# Mus musculus Anapc1 – Anaphase-promoting complex subunit 1 [P53995]

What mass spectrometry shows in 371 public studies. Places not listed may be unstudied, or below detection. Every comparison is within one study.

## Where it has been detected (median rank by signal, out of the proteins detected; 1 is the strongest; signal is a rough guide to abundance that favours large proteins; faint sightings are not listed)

* Th17 cells | #430 of 6000 (1 study)
* embryo head | #510 of 7400 (1 study)
* cortical neurons (Mus musculus with West Nile virus) | #470 of 4800 (1 study)
* neocortex | #690 of 5100 (1 study)
* somites | #920 of 7500 (1 study)
* anterior presomitic mesoderm | #940 of 7500 (1 study)
* T-cell blasts | #710 of 4100 (1 study)
* B16-F10 cells | #990 of 7400 (1 study)
* spermatogonia | #910 of 5900 (2 studies, 840 to 980)
* posterior presomitic mesoderm | #1100 of 7400 (1 study)
* neuroblastoma tumor | #1100 of 8200 (2 studies, 820 to 1500)
* lymph node T cells | #1100 of 7000 (1 study)
* cortical astrocytes | #1100 of 6500 (1 study)
* head | #1100 of 5800 (1 study)
* spinal cord neural stem cells | #1100 of 5400 (1 study)
* N9 microglia | #1200 of 6300 (1 study)
* blood progenitor cells | #1400 of 8300 (1 study)
* MIN6 cells | #1100 of 5600 (2 studies, 410 to 1900)
* embryo | #1200 of 5700 (1 study)
* primary neurons | #1600 of 9200 (1 study)
* Th2 cells | #1500 of 7200 (2 studies, 1200 to 1800)
* retinal progenitor cells | #1300 of 4700 (1 study)
* NSC-34 cells | #1500 of 6300 (1 study)
* LLC cells | #1400 of 5500 (1 study)
* lung adenocarcinoma cells | #1400 of 5500 (1 study)
* MH22a cells | #1500 of 6300 (1 study)
* activated B cells | #1700 of 7800 (2 studies, 1300 to 2100)
* spermatocytes | #1600 of 7000 (1 study)
* glomeruli | #1900 of 9700 (1 study)
* ML-1 cells | #1700 of 7000 (1 study)
* B16 cells | #1500 of 5600 (1 study)
* B cells | #1700 of 6800 (2 studies, 500 to 2800)
* mini-oocytes | #1600 of 6000 (1 study)
* Ba/F3 cells | #1500 of 4900 (3 studies, 1400 to 1600)
* gastruloids | #1500 of 5000 (1 study)
* lung fibroblasts | #1800 of 7100 (1 study)
* fibroblasts | #1700 of 6400 (2 studies, 1600 to 1800)
* colon epithelial cells | #1800 of 6800 (3 studies, 1700 to 3500)
* epididymal white adipose tissue | #1800 of 6700 (2 studies, 950 to 2700)
* pancreatic epithelial cells | #1600 of 5400 (1 study)
* bEnd.3 cells | #1600 of 5300 (2 studies, 1200 to 2100)
* full-grown oocytes | #1500 of 4200 (1 study)
* neural stem cells | #1500 of 4000 (3 studies, 1300 to 1800)
* neural progenitor cells | #1600 of 4600 (2 studies, 1100 to 2100)
* KP-1 cells | #1400 of 3600 (1 study)
* forebrain | #2100 of 7600 (1 study)
* skin fibroblasts | #1800 of 5400 (1 study)
* tail tendon | #1200 of 2300 (1 study)
* cardiac outflow tract | #2000 of 6200 (1 study)
* cytotoxic T cells | #2100 of 6600 (5 studies, 2000 to 2300)
* AML cells | #1900 of 5600 (1 study)
* bone marrow inflammatory monocytes | #2100 of 6700 (1 study)
* inhibitory forebrain neurons | #1600 of 3800 (1 study)
* CLU177 cells | #1700 of 4100 (1 study)
* podocytes | #1900 of 5500 (2 studies, 1700 to 2200)
* spinal cord stem cell cultures | #1900 of 4900 (1 study)
* KPK cells | #1600 of 3700 (1 study)
* liver sinusoidal endothelial cells | #2200 of 6500 (1 study)
* ileum | #2100 of 6100 (1 study)
* mIMCD-3 cells | #1900 of 5100 (2 studies, 1800 to 2000)
* iKras PDAC cells | #1900 of 5100 (1 study)
* C2C12 cells | #2100 of 6100 (2 studies, 1500 to 2700)
* forebrain excitatory neurons | #1900 of 4700 (1 study)
* NIH-3T3 cells | #2000 of 5300 (6 studies, 1600 to 2200)
* embryonic fibroblasts | #2200 of 6400 (20 studies, middle half 1400 to 2600)
* embryonic cerebral cortex | #2200 of 6200 (2 studies, 1900 to 2400)
* liver endothelial cells | #1800 of 4100 (1 study)
* bone marrow-derived macrophages | #2500 of 7800 (3 studies, 1400 to 3800)
* kidney medullary cells | #1800 of 4200 (1 study)
* spleen B cells | #2200 of 5900 (2 studies)
* muscle stem cells | #2400 of 6900 (1 study)
* activated splenocytes | #2100 of 5000 (1 study)
* LM3 cells | #2200 of 5800 (1 study)
* CGR8 cells | #2300 of 6000 (1 study)
* distal colon | #2300 of 6000 (1 study)
* bone marrow pro/pre-B cells | #1900 of 4200 (1 study)
* ovary | #2500 of 6900 (2 studies, 2200 to 2700)
* induced regulatory T cells | #1800 of 3800 (1 study)
* round spermatids | #2500 of 7000 (1 study)
* T cells | #2500 of 6800 (2 studies, 1900 to 3100)
* MutuDC cells | #2400 of 6400 (1 study)
* proximal colon | #2400 of 5900 (1 study)
* lineage-negative bone marrow cells | #2000 of 4000 (1 study)
* pericytes | #2200 of 5000 (1 study)
* cortical neurons | #2400 of 5800 (6 studies, 640 to 3300)
* naive CD4+ T cells | #2100 of 4500 (1 study)
* reticulocytes | #1600 of 2500 (1 study)
* CD4+ T cells | #2700 of 7100 (7 studies, 1600 to 3500)
* pre-B cells | #1800 of 3100 (1 study)
* lung tumor | #2200 of 5000 (2 studies, 1400 to 3100)
* spleen T cells | #1900 of 3300 (1 study)
* MEF cells | #2300 of 5100 (1 study)
* spinal cord macrophages | #3000 of 8400 (1 study)
* cortical cultures (Mus musculus with Human alphaherpesvirus 1) | #2100 of 4100 (1 study)
* hepatoma cells | #3000 of 8600 (1 study)
* glomerular endothelial cells | #2100 of 4000 (1 study)
* CD8+ T cells | #2700 of 6700 (11 studies, middle half 2000 to 3200)
* Hepa 1-6 cells | #2900 of 7800 (1 study)
* pluripotent stem cells | #2800 of 7000 (1 study)
* embryonic stem cells | #2400 of 5000 (21 studies, middle half 2100 to 2900)
* small cell lung cancer cells | #2600 of 5700 (1 study)
* thymus | #3000 of 7900 (2 studies, 2800 to 3200)
* thalamus | #3200 of 8800 (1 study)
* heart left ventricle | #2500 of 5100 (2 studies, 1900 to 3000)
* preCFU-E bone marrow progenitors | #2300 of 4400 (1 study)
* BMA3.1A7 cells | #2600 of 5500 (1 study)
* primary myoblasts | #2500 of 5000 (2 studies, 2300 to 2600)
* corpus callosum | #2500 of 5100 (2 studies, 2000 to 3000)
* spleen | #3100 of 7800 (8 studies, middle half 2700 to 4100)
* bone marrow monocytes | #2300 of 4100 (1 study)
* microglia | #2900 of 6600 (6 studies, 1400 to 4300)
* immortalized bone marrow-derived macrophages | #2600 of 5100 (3 studies, 2200 to 2900)
* immortalized macrophages | #2500 of 4900 (1 study)
* mesangial cells | #2100 of 3500 (1 study)
* IMG microglial cells | #3200 of 7700 (2 studies, 2900 to 3500)
* colon epithelium (Mus musculus with Citrobacter rodentium) | #2900 of 6300 (1 study)
* kidney glomerulus | #3500 of 8800 (1 study)
* colon | #3500 of 8800 (3 studies, 3400 to 4600)
* tenocytes | #2900 of 6200 (1 study)
* NCU10K cells | #2200 of 3600 (1 study)
* naive CD8+ T cells | #2600 of 4700 (2 studies, 2200 to 2900)
* pancreatic islets | #3500 of 8400 (3 studies, 3000 to 3600)
* cortical cultures | #2500 of 4200 (1 study)
* Neuro-2a cells | #3200 of 7200 (2 studies, 3100 to 3400)
* RAW264.7 cells | #2900 of 5700 (2 studies, 2900 to 3000)
* lung | #3100 of 6500 (12 studies, middle half 2600 to 3700)
* hippocampus | #3100 of 6300 (14 studies, middle half 2700 to 3800)
* fetal liver HSPCs | #2400 of 3800 (1 study)
* testis | #3200 of 6600 (6 studies, 1000 to 4300)
* late 1-cell embryo | #2800 of 5200 (2 studies, 2400 to 3300)
* activated CD4+ T cells | #2700 of 4600 (2 studies, 2300 to 3100)
* γδT17 cells | #3100 of 6100 (1 study)
* hematopoietic progenitor cells | #3200 of 6600 (1 study)
* GT1-7 cells | #2600 of 4200 (1 study)
* striatum | #3300 of 6500 (5 studies, 1900 to 4300)
* subcutaneous adipose tissue | #3200 of 6200 (2 studies, 2600 to 3800)
* brown adipose tissue | #3100 of 6000 (3 studies, 3000 to 4600)
* cancer-associated fibroblasts | #3000 of 5500 (1 study)
* astrocytes | #3400 of 6800 (2 studies, 3200 to 3600)
* blastocyst | #2900 of 5100 (2 studies, 2800 to 3000)
* bone marrow | #3600 of 7600 (2 studies, 3400 to 3700)
* olfactory bulb | #3000 of 5200 (2 studies, 1600 to 4300)
* brain endothelial cells | #3500 of 7200 (1 study)
* Hoxb8 progenitor cells | #2900 of 4800 (1 study)
* calvarial osteoblasts | #2900 of 4800 (1 study)
* kidney | #3400 of 6800 (7 studies, 1500 to 4100)
* glomerulus | #3500 of 7200 (2 studies, 3400 to 3700)
* cerebral cortex | #3500 of 6900 (6 studies, 1100 to 4600)
* visceral adipose tissue | #3900 of 8700 (1 study)
* adipose tissue | #3400 of 6500 (1 study)
* thoracic aorta | #3700 of 7900 (1 study)
* hippocampal neurons | #3600 of 7300 (2 studies, 3000 to 4200)
* preMegE bone marrow progenitors | #2700 of 4200 (1 study)
* brain | #3300 of 6100 (17 studies, middle half 2300 to 3700)
* Pfa1 cells | #2700 of 4100 (1 study)
* prefrontal cortex | #3300 of 6200 (3 studies, 2400 to 4000)
* alveolar macrophages | #2700 of 4000 (1 study)
* sciatic nerve | #3600 of 7100 (2 studies)
* preosteoclasts | #3300 of 5600 (1 study)
* intestinal organoids | #3000 of 4600 (1 study)
* Paneth cells | #3000 of 4600 (1 study)
* natural killer cells | #3000 of 4600 (2 studies, 2800 to 3100)
* J774A.1 cells | #3400 of 5900 (1 study)
* MII oocytes | #3200 of 5200 (2 studies, 2800 to 3700)
* Paneth cells (Mus musculus with Salmonella enterica) | #3000 of 4600 (1 study)
* heart | #3300 of 5400 (6 studies, 1500 to 4100)
* retina | #3700 of 6700 (4 studies, 2200 to 4400)
* diaphragm | #3600 of 6100 (1 study)
* neural retina | #3600 of 6200 (2 studies, 3400 to 3900)
* liver | #4100 of 7800 (11 studies, middle half 3100 to 4700)
* BV-2 cells | #3600 of 6200 (3 studies, 2700 to 3700)
* pancreatic cancer cells | #3900 of 7100 (1 study)
* nucleus accumbens | #3400 of 5400 (1 study)
* marginal zone B cells | #3300 of 4900 (1 study)
* stomach | #4100 of 7700 (3 studies, 3200 to 4700)
* splenic marginal zone B cells | #3300 of 4900 (1 study)
* cerebellum | #3800 of 6600 (5 studies, 3500 to 4600)
* right atrium | #3600 of 5500 (2 studies, 3400 to 3700)
* gonadal white adipocytes | #4200 of 7600 (1 study)
* hypothalamus | #4000 of 6700 (4 studies, 3400 to 4900)
* left atrium | #3500 of 5300 (2 studies, 3400 to 3700)
* midbrain | #3500 of 5100 (1 study)
* skeletal muscle | #4300 of 7500 (2 studies, 4100 to 4500)
* cortex | #4100 of 6700 (1 study)
* kidney tubules | #4100 of 6600 (1 study)
* blood myeloid cells | #4000 of 6000 (1 study)
* mast cells | #4200 of 6600 (1 study)
* E0771 cells | #4000 of 6000 (1 study)
* forearm bone | #4200 of 6400 (1 study)
* small intestine | #4300 of 6900 (1 study)
* pelvis | #4200 of 6100 (1 study)
* large intestine | #4600 of 7300 (1 study)
* dorsal root ganglion | #5200 of 8800 (2 studies, 5000 to 5300)
* intestinal epithelial cells | #4700 of 7300 (1 study)
* cultured microglia | #4900 of 7000 (1 study)
* intestine | #5600 of 8000 (1 study)

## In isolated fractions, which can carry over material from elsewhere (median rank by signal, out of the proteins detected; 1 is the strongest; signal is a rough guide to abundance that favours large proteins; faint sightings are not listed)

* T-cell blasts, T-cell immunological synaptosomes | #260 of 3300 (1 study)
* neocortex, 80S ribosomes | #310 of 2200 (1 study)
* embryonic stem cells, chromatin | #790 of 7900 (1 study)
* hippocampus, cytosol | #820 of 7800 (1 study)
* embryonic fibroblasts, chromatin gradient fraction 2 | #410 of 1900 (1 study)
* cerebral cortex, cytosol | #860 of 8200 (1 study)
* SCLC cells, extracellular vesicles | #640 of 2300 (1 study)
* T-cell blasts, exosomes | #760 of 3100 (1 study)
* early differentiated embryonic stem cells, chromatin | #890 of 4200 (1 study)
* C2C12 cells, nucleus | #1100 of 5800 (1 study)
* embryonic stem cells, nuclear extract | #840 of 3200 (2 studies, 780 to 890)
* pancreas, soluble fraction | #940 of 4000 (1 study)
* small intestinal epithelial cells, cytosol | #1100 of 4900 (1 study)
* mesothelial cells, cytosol | #1000 of 4200 (1 study)
* bone marrow, cytoplasm | #1700 of 8000 (1 study)
* cerebral cortex, synaptosomes | #1700 of 8100 (1 study)
* embryonic stem cells, nucleus | #1200 of 4200 (1 study)
* hippocampus, synaptosomes | #1800 of 8100 (1 study)
* cerebral cortex, synaptoneurosomes | #2300 of 8600 (1 study)

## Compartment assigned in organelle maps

* nucleus | liver

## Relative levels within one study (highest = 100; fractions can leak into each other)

* microglia 100, BV-2 cells 97, cultured microglia 33
* fractions of 4T1 cells: small extracellular vesicles 100, motile vesicles 58, 2800 g pellet 38, large extracellular vesicles 32, down to blebbisomes 31

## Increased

* primary B cells from mouse lymph nodes, activated in culture; LPS + IL-4 stimulation vs naive: 2.4-fold (n=3)
* blastocysts from C57BL/6J female x PWK/PhJ male mice, cultured in vitro from 8-cell embryos vs full-grown oocytes of C57BL/6J female mice; blastocyst vs full-grown oocyte: 1.8-fold (n=2)
* flow-sorted bone marrow neutrophils of adult mice; Candida albicans infection (5 days) vs PBS injection: 3.2-fold (n=3)
* CD8+ T cells from wild-type mice; CD3/CD28 stimulation for 48 h vs not stimulated, Foxk1 knockout: 1.5-fold (n=4)
* decellularized extracellular matrix of colon from mice; DSS colitis day 10 vs healthy: 1.5-fold (n=5)
* mouse embryonic stem cell-derived gastruloids; 120 h vs 0 h: 1.7-fold (n=3)
* liver of male C57BL/6 mice; CCl4 vs olive oil control: 1.5-fold (n=3)
* cytoplasmic fraction of livers from 3-month-old C57BL/6 mice; hepatocyte-specific Atg7 knockout vs control: 3.4-fold
* liver of mice; high-fat diet vs low-fat diet: 1.5-fold (n=5)
* sorted male germ cells from mouse testis; round spermatids vs late diplotene spermatocytes: 1.7-fold (n=3)

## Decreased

* subcellular fractions of mouse Ba/F3 cells expressing FLT3-ITD in the juxtamembrane domain; midostaurin (100 nM, 24 h) vs untreated: 2-fold (n=3)
* brain of C57BL/6J mice; 4 weeks vs 1 week of age: 1.9-fold (n=9)
* cultured mouse cells with mutant ZNG1 vs cultured mouse cells with wild-type ZNG1; ZNG1 mutant vs wild type, both with Beng50: 1.8-fold (n=4)
* epididymal visceral white adipose tissue of mice; 8 weeks high-fat diet vs 8 weeks regular chow: 53-fold (n=5)
* epididymal visceral white adipose tissue of mice; 4 weeks high-fat diet then 4 weeks chow vs 8 weeks regular chow: 47-fold (n=5)
* mouse Hepa1-6 hepatoma cells; 6-AN/Cys@ZIF-8 (24 h) vs untreated: 1.7-fold (n=4)
* mouse HL-1 cardiomyocyte cells; hypoxia (10% O2) 48 h vs normoxia: 3.7-fold (n=3)
* neutrophils differentiated from mouse Hoxb8 cells for 4 days vs mouse Hoxb8 cell-derived progenitors, before differentiation; day 4 neutrophils vs day 0 progenitors, control cells: 2.5-fold (n=3)
* immortalized bone-marrow-derived macrophages from mice; transfected Kdo2-lipid A (1 ng/mL, 24 h) vs untreated: 4-fold (n=3)
* immortalized bone-marrow-derived macrophages from mice; Pam3CSK4 priming then transfected Kdo2-lipid A vs untreated: 3.3-fold (n=3)
* immortalized bone-marrow-derived macrophages from mice; Pam3CSK4 priming then transfected lipid IVa vs untreated: 2.4-fold (n=3)
* mini-gut organoids grown from mouse Lgr5+ intestinal stem cells in Matrigel; differentiated enterocyte-like state (Wnt inhibition with IWP-2) vs crypt-like state (Wnt stimulation with CHIR99021): 1.5-fold (n=3)
* kidney of C57BL/6J mice; 4 weeks vs 1 week of age: 2.3-fold (n=10)
* liver of C57BL/6J mice; 4 weeks vs 1 week of age: 2-fold (n=10)
* mouse macrophages in culture; Neisseria OMVs (50 µg/mL, 24 h) vs PBS: 1.7-fold (n=3)

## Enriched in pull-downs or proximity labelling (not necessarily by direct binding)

* alpha-TC1.6 mouse pancreatic alpha cells; SMNDC1 pull-down vs control pull-down: quantified only in SMNDC1 IP (n=2)
* beta-TC3 mouse pancreatic beta cells; SMNDC1 pull-down vs control pull-down: quantified only in SMNDC1 IP (n=2)
* biotinylated proteins captured from hippocampal CA1 pyramidal neurons of mice; Homer1 intrabody-TurboID vs control TurboID: 3.4-fold (n=4)
* anti-DDX41 or IgG immunoprecipitates from mouse retina; anti-DDX41 pull-down from wild-type vs IgG control pull-down: quantified only in WT DDX41 IP (n=4)
* streptavidin pull-downs from somatosensory cortex of Sim1-Cre mice (layer 5 PT neurons); PSD-targeted TurboID vs no TurboID: 2.4-fold (n=2)

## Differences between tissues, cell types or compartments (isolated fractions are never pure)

* extracellular vesicles from mouse 4T1 breast cancer cells; MoVes vs small EVs: 1.5-fold lower (n=3)
* mouse neural stem cells; nucleus vs cytosol: 1.6-fold lower (n=4)
* Mus musculus T-cell blasts; TIS vs parental cell lysate: 4.7-fold higher (n=3)
* Mus musculus T-cell blasts; exosomes vs parental cell lysate: 2.9-fold higher (n=3)

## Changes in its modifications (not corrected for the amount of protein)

* S1347 phosphorylation (P53995): mouse 3T3-L1 adipocytes differentiated in culture; chronic insulin vs untreated, both insulin-stimulated: 2.1-fold lower (n=4)
* S1347 phosphorylation (P53995): mouse 3T3-L1 adipocytes differentiated in culture; dexamethasone vs untreated, both insulin-stimulated: 1.8-fold lower (n=4)
* S1347 phosphorylation (P53995): mouse 3T3-L1 adipocytes differentiated in culture; dexamethasone vs untreated, both unstimulated: 2.1-fold lower (n=4)
* S333 phosphorylation (P53995): mouse Ba/F3 pro-B cells expressing JAK2 V617F; MEK inhibitor vs DMSO: 1.8-fold higher (n=4)
* S333 phosphorylation (P53995): ULK1/ULK2 double knockout mouse embryonic fibroblasts; HBSS starvation (1 h) vs fed DMEM, in ULK1-re-expressing cells: 1.5-fold higher (n=5)
* S343 phosphorylation (P53995): mouse 3T3-L1 adipocytes differentiated in culture; chronic insulin vs untreated, both insulin-stimulated: 8.2-fold lower (n=4)
* S343 phosphorylation (P53995): mouse Ba/F3 pro-B cells expressing JAK2; ruxolitinib and EPO vs EPO alone, wild-type JAK2: 1.8-fold lower (n=4)
* S343 phosphorylation (P53995): mouse embryonic fibroblast lysate immobilized on beads, on-bead in vitro kinase assay; wild-type ULK1 vs kinase-dead ULK1: 39-fold lower (n=3)
* S355 phosphorylation (P53995): mouse embryonic stem cells (E14TG2a) differentiated towards epiblast-like cells; 72 h of epiblast-like cell induction vs untreated: 2.1-fold higher (n=4)
* S372 phosphorylation (P53995): mouse Ba/F3 pro-B cells expressing JAK2 V617F; Ybx1 shRNA knockdown vs non-targeting shRNA: 1.9-fold higher (n=4)
* S375 phosphorylation (P53995): mouse Ba/F3 pro-B cells expressing JAK2 V617F; Ybx1 shRNA knockdown vs non-targeting shRNA: 1.7-fold higher (n=4)
* S375 phosphorylation (P53995): mouse Ba/F3 cells expressing FLT3-ITD with the insertion in the juxtamembrane domain; quizartinib (24 h) vs untreated: 5-fold lower (n=4)
* S377 phosphorylation (P53995): cortex of 4-6 week-old mice; TrkC D240A;D242A knock-in vs wild type: 1.3-fold lower (n=4)
* S377 phosphorylation (P53995): hippocampus of adult male C57BL/6N mice; pilocarpine-induced status epilepticus vs mock treatment, both 24 h after, diazepam given to both: 1.3-fold lower (n=4)
* S518 and/or S522 phosphorylation (P53995): mouse Ba/F3 pro-B cells expressing JAK2 V617F; Ybx1 shRNA knockdown vs non-targeting shRNA: 5.2-fold lower (n=4)
* S569 phosphorylation (P53995): mouse Ba/F3 pro-B cells expressing JAK2 V617F; Ybx1 shRNA knockdown vs non-targeting shRNA: 1.6-fold lower (n=4)
* S680 phosphorylation (P53995): mouse Ba/F3 pro-B cells expressing JAK2 V617F; Ybx1 shRNA knockdown vs non-targeting shRNA: 3-fold higher (n=4)
* S686 phosphorylation (P53995): mouse Ba/F3 pro-B cells expressing JAK2 V617F; Ybx1 shRNA knockdown vs non-targeting shRNA: 1.6-fold higher (n=4)
* S686 phosphorylation (P53995): mouse embryonic stem cells (E14TG2a) differentiated towards epiblast-like cells; 72 h of epiblast-like cell induction vs untreated: 3.3-fold higher (n=4)
* S688 phosphorylation (P53995): 3T3-L1 adipocytes differentiated in culture from fibroblasts; insulin stimulation vs no insulin, both untreated: 2.3-fold higher (n=4)
* S688 phosphorylation (P53995): mouse 3T3-L1 adipocytes differentiated in culture; insulin (100 nM, 10 min) vs no insulin, in control cells: 1.8-fold higher (n=6)
* S688 phosphorylation (P53995): mouse 3T3-L1 adipocytes differentiated in culture; insulin (100 nM, 10 min) vs no insulin, in dexamethasone-treated cells: 2.1-fold higher (n=4)
* S688 phosphorylation (P53995): mouse 3T3-L1 adipocytes differentiated in culture; insulin (100 nM, 10 min) vs no insulin, in MPQ-treated cells: 1.8-fold higher (n=4)
* S688 phosphorylation (P53995): mouse 3T3-L1 adipocytes differentiated in culture; chronic insulin vs untreated, both insulin-stimulated: 2.8-fold lower (n=4); this study has 4 more such comparisons
* S688 phosphorylation (P53995): mouse Ba/F3 pro-B cells expressing JAK2 V617F; Ybx1 shRNA knockdown vs non-targeting shRNA: 1.7-fold higher (n=4)
* S688 phosphorylation (P53995): Erk1-knockout, Erk2-null mouse embryonic stem cells expressing analogue-sensitive Erk2 Q103A and inducible cRAF-ErT2; 4OHT induction of cRAF-ErT2 (2 h) vs non-induced, both with DMSO: 2.1-fold higher (n=3)
* S688 phosphorylation (P53995): Erk1-knockout, Erk2-null mouse embryonic stem cells expressing analogue-sensitive Erk2 Q103A and inducible cRAF-ErT2; 1-NM-PP1 vs DMSO pretreatment, both with 4OHT induction: 2.1-fold lower (n=3)
* S688 phosphorylation (P53995): mouse mammary tumour cells with a conditional p38a (Mapk14) allele, SILAC-labelled cultures, phosphopeptide-enriched; p38a deletion (4-hydroxytamoxifen) vs ethanol vehicle: 2-fold higher (n=7)
* S703 phosphorylation (P53995): ULK1/ULK2 double knockout mouse embryonic fibroblasts; HBSS starvation (1 h) vs fed DMEM, in ULK1-re-expressing cells: 1.7-fold higher (n=5)
* S901 phosphorylation (P53995): mouse Ba/F3 pro-B cells expressing JAK2; JAK2 V617F vs wild-type JAK2, both untreated: quantified only in V617F untreated (n=4)
* T530 phosphorylation (P53995): mouse Ba/F3 cells expressing FLT3-ITD with the insertion in the juxtamembrane domain; quizartinib (24 h) vs untreated: 1.6-fold higher (n=4)
* T902 phosphorylation (P53995): quiescent primary lung fibroblasts from mice, grown to confluence in culture; 450 mOsm/l medium vs 350 mOsm/l control, both at 37 °C: 1.8-fold lower (n=2)